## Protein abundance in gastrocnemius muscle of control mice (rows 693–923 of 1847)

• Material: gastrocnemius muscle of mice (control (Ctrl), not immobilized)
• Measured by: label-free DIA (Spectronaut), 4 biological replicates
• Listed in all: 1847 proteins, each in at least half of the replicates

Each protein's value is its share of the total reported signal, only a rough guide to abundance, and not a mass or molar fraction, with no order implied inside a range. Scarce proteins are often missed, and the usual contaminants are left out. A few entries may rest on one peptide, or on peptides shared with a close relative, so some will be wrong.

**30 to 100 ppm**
Acad9 (Complex I assembly factor ACAD9, mitochondrial); Actr1b (Beta-centractin); Ahsg (Alpha-2-HS-glycoprotein); Akr1a1 (Aldo-keto reductase family 1 member A1); Aldh7a1 (Alpha-aminoadipic semialdehyde dehydrogenase); Anxa3 (Annexin A3); Apoa4 (Apolipoprotein A-IV); Apool (MICOS complex subunit Mic27); Arf3/Arf1 (ADP-ribosylation factor 3); Arhgdia (Rho GDP-dissociation inhibitor 1); Armc3 (Armadillo repeat-containing protein 3); Armt1 (Damage-control phosphatase ARMT1); Art3 (Ecto-ADP-ribosyltransferase 3); Atp6v1b2 (V-type proton ATPase subunit B, brain isoform); Bag3 (BAG family molecular chaperone regulator 3); Bcl2l13 (Bcl-2-like protein 13); Bgn (Biglycan); Blvra (Biliverdin reductase A); Bphl (Serine hydrolase BPHL); Bpnt1 (3'(2'),5'-bisphosphate nucleotidase 1); Casq2 (Calsequestrin-2); Cavin4 (Caveolae-associated protein 4); Cct3 (T-complex protein 1 subunit gamma); Cct5 (T-complex protein 1 subunit epsilon); Cdv3 (Protein CDV3); Cept1 (Choline/ethanolaminephosphotransferase 1); Ces1d (Carboxylesterase 1D).
Coq9 (Ubiquinone biosynthesis protein COQ9, mitochondrial); Cox6a2 (Cytochrome c oxidase subunit 6A2, mitochondrial); Cox7a1 (Cytochrome c oxidase subunit 7A1, mitochondrial); Cp (Ceruloplasmin); Cpa3 (Mast cell carboxypeptidase A); Csrp1 (Cysteine and glycine-rich protein 1); Dctn2 (Dynactin subunit 2); Ddx3x (ATP-dependent RNA helicase DDX3X); Denr (Density-regulated protein); Derl1 (Derlin-1); Dglucy (D-glutamate cyclase, mitochondrial); Dnaja2 (DnaJ homolog subfamily A member 2); Dusp3 (Dual specificity protein phosphatase 3); Eif2s1 (Eukaryotic translation initiation factor 2 subunit 1); Eif3j1/Eif3j2 (Eukaryotic translation initiation factor 3 subunit J-A); Ephx2 (Bifunctional epoxide hydrolase 2); Eprs1 (Bifunctional glutamate/proline--tRNA ligase); Epx (Eosinophil peroxidase); Erp44 (Endoplasmic reticulum resident protein 44); Fam210a (Protein FAM210A); Fech (Ferrochelatase, mitochondrial); Fga (Fibrinogen alpha chain); Fgg (Fibrinogen gamma chain); Fip1l1 (Pre-mRNA 3'-end-processing factor FIP1); Fundc2 (FUN14 domain-containing protein 2); G6pdx (Glucose-6-phosphate 1-dehydrogenase X); Gbe1 (1,4-alpha-glucan-branching enzyme).
Gdi1 (Rab GDP dissociation inhibitor alpha); Gmfb (Glia maturation factor beta); Gnai2 (Guanine nucleotide-binding protein G(i) subunit alpha-2); Gpd1l (Glycerol-3-phosphate dehydrogenase 1-like protein); Gpx3 (Glutathione peroxidase 3); Grb2 (Growth factor receptor-bound protein 2); H6pd (GDH/6PGL endoplasmic bifunctional protein); Hagh (Hydroxyacylglutathione hydrolase, mitochondrial); Hdgf (Hepatoma-derived growth factor); Hmgb1 (High mobility group protein B1); Hras (GTPase HRas); Il1rap (Interleukin-1 receptor accessory protein); Insrr (Insulin receptor-related protein); Isg15 (Ubiquitin-like protein ISG15); Isoc1 (Isochorismatase domain-containing protein 1); Klhl31 (Kelch-like protein 31); Kpna3 (Importin subunit alpha-4); Lonp1 (Lon protease homolog, mitochondrial); Map2k4 (Dual specificity mitogen-activated protein kinase kinase 4); Map2k6 (Dual specificity mitogen-activated protein kinase kinase 6); Map3k20 (Mitogen-activated protein kinase kinase kinase 20); Mlec (Malectin); Mt-Cyb (Cytochrome b); Mtarc2 (Mitochondrial amidoxime reducing component 2); Mtco1 (Cytochrome c oxidase subunit 1); Mtnd5 (NADH-ubiquinone oxidoreductase chain 5); Mylk (Myosin light chain kinase, smooth muscle).
Ncl (Nucleolin); Ndufb5 (NADH dehydrogenase [ubiquinone] 1 beta subcomplex subunit 5, mitochondrial); Ndufs7 (NADH dehydrogenase [ubiquinone] iron-sulfur protein 7, mitochondrial); Ndufs8 (NADH dehydrogenase [ubiquinone] iron-sulfur protein 8, mitochondrial); Nefm (Neurofilament medium polypeptide); Nit2 (Omega-amidase NIT2); Nqo2 (Ribosyldihydronicotinamide dehydrogenase [quinone]); Otub1 (Ubiquitin thioesterase OTUB1); Pak2 (Serine/threonine-protein kinase PAK 2); Pbdc1 (Protein PBDC1); Pdcd5 (Programmed cell death protein 5); Pdk2 ([Pyruvate dehydrogenase (acetyl-transferring)] kinase isozyme 2, mitochondrial); Plpbp (Pyridoxal phosphate homeostasis protein); Pon3 (Serum paraoxonase/lactonase 3); Ppib (Peptidyl-prolyl cis-trans isomerase B); Ppif (Peptidyl-prolyl cis-trans isomerase F, mitochondrial); Ppp2r2a (Serine/threonine-protein phosphatase 2A 55 kDa regulatory subunit B alpha isoform); Prkab2 (5'-AMP-activated protein kinase subunit beta-2); Prxl2b (Prostamide/prostaglandin F synthase); Psma4 (Proteasome subunit alpha type-4); Psmc3 (26S proteasome regulatory subunit 6A); Psmc6 (26S proteasome regulatory subunit 10B); Psmd1 (26S proteasome non-ATPase regulatory subunit 1); Psmd11 (26S proteasome non-ATPase regulatory subunit 11); Psmd14 (26S proteasome non-ATPase regulatory subunit 14); Psmd2 (26S proteasome non-ATPase regulatory subunit 2); Ptges3 (Prostaglandin E synthase 3).
Ptgr2 (Prostaglandin reductase 2); Pura (Transcriptional activator protein Pur-alpha); Rab21 (Ras-related protein Rab-21); Rab5b (Ras-related protein Rab-5B); Rab5c (Ras-related protein Rab-5C); Rad23b (UV excision repair protein RAD23 homolog B); Romo1 (Reactive oxygen species modulator 1); Rpl10l/Rpl10 (Large ribosomal subunit protein uL16-like); Rpl15 (Large ribosomal subunit protein eL15); Rpl19 (Large ribosomal subunit protein eL19); Rpl23 (Large ribosomal subunit protein uL14); Rpl27 (Large ribosomal subunit protein eL27); Rpl4 (Large ribosomal subunit protein uL4); Rpl7a (Large ribosomal subunit protein eL8); Rpn1 (Dolichyl-diphosphooligosaccharide--protein glycosyltransferase subunit 1); Rps11 (Small ribosomal subunit protein uS17); Rps4x (Small ribosomal subunit protein eS4); Rps8 (Small ribosomal subunit protein eS8); RtcA (RNA 3'-terminal phosphate cyclase); Sccpdh (Saccharopine dehydrogenase-like oxidoreductase); Selenbp2 (Selenium-binding protein 2); Serbp1 (SERPINE1 mRNA-binding protein 1); Serpina1e (Alpha-1-antitrypsin 1-5); Serpina3m (Serine protease inhibitor A3M); Setd7 (Histone-lysine N-methyltransferase SETD7); Sgcd (Delta-sarcoglycan); Slc4a1 (Band 3 anion transport protein).
Smpx (Small muscular protein); Sms (Spermine synthase); Sorbs2 (Sorbin and SH3 domain-containing protein 2); Sptan1 (Spectrin alpha chain, non-erythrocytic 1); Sqor (Sulfide:quinone oxidoreductase, mitochondrial); St13 (Hsc70-interacting protein); Stim1 (Stromal interaction molecule 1); Sugt1 (Protein SGT1 homolog); Tcp1 (T-complex protein 1 subunit alpha); Tecr (Very-long-chain enoyl-CoA reductase); Tmed9 (Transmembrane emp24 domain-containing protein 9); Tmem14c (Transmembrane protein 14C); Tmem38b (Trimeric intracellular cation channel type B); Tpp2 (Tripeptidyl-peptidase 2); Tppp3 (Tubulin polymerization-promoting protein family member 3); Tspan8 (Tetraspanin-8); Ttc41 (Tetratricopeptide repeat protein 41); Tubb3 (Tubulin beta-3 chain); Tubb6 (Tubulin beta-6 chain); Txnrd2 (Thioredoxin reductase 2, mitochondrial); Ucp3 (Putative mitochondrial transporter UCP3); Vars1 (Valine--tRNA ligase); Vat1 (Synaptic vesicle membrane protein VAT-1 homolog); Vps26a (Vacuolar protein sorting-associated protein 26A); Vta1 (Vacuolar protein sorting-associated protein VTA1 homolog); Yars1 (Tyrosine--tRNA ligase, cytoplasmic); Zswim4 (Zinc finger SWIM domain-containing protein 4).

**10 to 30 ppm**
Abce1 (ATP-binding cassette sub-family E member 1); Ahsa1 (Activator of 90 kDa heat shock protein ATPase homolog 1); Ap2m1 (AP-2 complex subunit mu); Arpc5l (Actin-related protein 2/3 complex subunit 5-like protein); Atp1b2 (Sodium/potassium-transporting ATPase subunit beta-2); C1qbp (Complement component 1 Q subcomponent-binding protein, mitochondrial); Cavin2 (Caveolae-associated protein 2); Cbr2 (Carbonyl reductase [NADPH] 2); Cct2 (T-complex protein 1 subunit beta); Cd9 (CD9 antigen); Cdnf (Cerebral dopamine neurotrophic factor); Chchd2 (Coiled-coil-helix-coiled-coil-helix domain-containing protein 2); Cltc (Clathrin heavy chain 1).
Col12a1 (Collagen alpha-1(XII) chain); Cops3 (COP9 signalosome complex subunit 3); Coq3 (Ubiquinone biosynthesis O-methyltransferase, mitochondrial); Cryz (Quinone oxidoreductase); Ctsb (Cathepsin B); Cyb5r3 (NADH-cytochrome b5 reductase 3); Dhrs4 (Dehydrogenase/reductase SDR family member 4); Dnaja4 (DnaJ homolog subfamily A member 4); Dnajb4 (DnaJ homolog subfamily B member 4); Dnpep (Aspartyl aminopeptidase); Eif2a (Eukaryotic translation initiation factor 2A); Eif3g (Eukaryotic translation initiation factor 3 subunit G); Eif4b (Eukaryotic translation initiation factor 4B).
Eml2 (Echinoderm microtubule-associated protein-like 2); Epdr1 (Mammalian ependymin-related protein 1); Fhod1 (FH1/FH2 domain-containing protein 1); Fis1 (Mitochondrial fission 1 protein); Fkbp3 (Peptidyl-prolyl cis-trans isomerase FKBP3); Flnb (Filamin-B); Fn1 (Fibronectin); H1-2 (Histone H1.2); Htra2 (Serine protease HTRA2, mitochondrial); Iars2 (Isoleucine--tRNA ligase, mitochondrial); Itgb1 (Integrin beta-1); Lnpk (Endoplasmic reticulum junction formation protein lunapark); Ly6c1 (Lymphocyte antigen 6C1).
Maob (Amine oxidase [flavin-containing] B); Mup18/Mup6/Mup11 (Major urinary protein 18); Nap1l4 (Nucleosome assembly protein 1-like 4); Nid2 (Nidogen-2); Pacsin3 (Protein kinase C and casein kinase II substrate protein 3); Pdcd6ip (Programmed cell death 6-interacting protein); Prkaa2 (5'-AMP-activated protein kinase catalytic subunit alpha-2); Prnp (Major prion protein); Psma6 (Proteasome subunit alpha type-6); Psmb5 (Proteasome subunit beta type-5); Psmd3 (26S proteasome non-ATPase regulatory subunit 3); Psmd9 (26S proteasome non-ATPase regulatory subunit 9); Ptgr3 (Prostaglandin reductase-3).
Rab1b (Ras-related protein Rab-1B); Rpl21 (Large ribosomal subunit protein eL21); Rps12 (Small ribosomal subunit protein eS12); Rps14 (Small ribosomal subunit protein uS11); Sbds (Ribosome maturation protein SBDS); Sbk2 (Serine/threonine-protein kinase SBK2); Scp2 (Sterol carrier protein 2); Sdr39u1 (Epimerase family protein SDR39U1); Selenof (Selenoprotein F); Slc16a3 (Monocarboxylate transporter 4); Sptb (Spectrin beta chain, erythrocytic); Sumo2 (Small ubiquitin-related modifier 2); Taldo1 (Transaldolase).
Txlnb (Beta-taxilin); Txnrd1 (Thioredoxin reductase 1, cytoplasmic); Ufm1 (Ubiquitin-fold modifier 1); Ywhah (14-3-3 protein eta).